**PF3D7_0523000 – Multidrug resistance protein 1 in Plasmodium falciparum**

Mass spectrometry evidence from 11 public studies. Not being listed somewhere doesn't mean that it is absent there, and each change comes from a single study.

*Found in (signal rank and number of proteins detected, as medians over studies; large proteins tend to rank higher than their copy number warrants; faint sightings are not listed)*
cultured cells — #130 of 3500 (3 studies, 43 to 170)
cultured cells (Plasmodium falciparum with Homo sapiens) — #120 of 2500 (1 study)
gametocytes — #210 of 3300 (2 studies, 85 to 330)
asexual blood stage (Plasmodium falciparum with Homo sapiens) — #370 of 5900 (1 study)
stage V gametocytes — #240 of 2300 (1 study)
ookinetes — #250 of 1400 (1 study)

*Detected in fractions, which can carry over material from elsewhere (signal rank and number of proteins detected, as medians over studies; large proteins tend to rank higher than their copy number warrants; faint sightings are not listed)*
gametocytes, 45-60% sucrose fraction — #93 of 1700 (1 study)
gametocytes, 35-45% sucrose fraction — #110 of 1700 (1 study)
gametocytes, 25-35% sucrose fraction — #170 of 1600 (1 study)

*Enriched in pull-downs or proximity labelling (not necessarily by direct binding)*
probe 1590 pull-down vs DMSO control [probe pull-downs from saponin-freed Plasmodium falciparum 3D7 blood-stage parasites]: 7.1× (n=3)
probe 1591 pull-down vs DMSO control [probe pull-downs from saponin-freed Plasmodium falciparum 3D7 blood-stage parasites]: 5.2× (n=3)
OZ727 probe (1 h) vs DMSO [click-chemistry pull-downs of alkylated proteins from Plasmodium falciparum-infected human red blood cells]: 4.3× (n=6)